PP_2309 (Terminase) in Pseudomonas putida

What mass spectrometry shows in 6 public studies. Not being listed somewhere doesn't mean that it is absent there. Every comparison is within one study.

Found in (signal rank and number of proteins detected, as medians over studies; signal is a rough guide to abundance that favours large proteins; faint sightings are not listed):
cultured cells [rank 1200 of 2000 (5 studies, 820 to 1700)]

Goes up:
Pseudomonas putida KT2440 engineered strain 2595; 24 h vs 8 h in deepwell plates: 6.7× (n=3)
Pseudomonas putida KT2440 engineered strain 2595; 48 h vs 8 h in deepwell plates: 7.3× (n=3)

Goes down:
engineered Pseudomonas putida KT2440 strain 2162 cells; fleQ deletion vs parent strain: 2.6× (n=4)
engineered Pseudomonas putida KT2440 strain 2162 cells; gacA deletion vs parent strain: 2.9× (n=4)
engineered Pseudomonas putida KT2440 strain grown in M9 minimal medium; p-coumarate added to D-alanine and L-malate vs D-alanine and L-malate alone: quantified only in alanine + malate (n=3)
Pseudomonas putida KT2440 CRISPRi strains engineered for isoprenol production; CRISPRi PP_0368+PP_0812+PP_4189 vs control strain: 1.6× (n=3)